Sus scrofa Transcriptional regulator ATRX (ATRX)

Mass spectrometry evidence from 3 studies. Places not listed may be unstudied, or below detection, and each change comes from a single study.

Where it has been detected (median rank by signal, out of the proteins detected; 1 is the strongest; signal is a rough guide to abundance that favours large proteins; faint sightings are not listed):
* granulosa cells: #900 of 3100 (1 study)
* endometrium: #2600 of 5100 (1 study)
* pancreatic ductal organoids: #4800 of 8300 (1 study)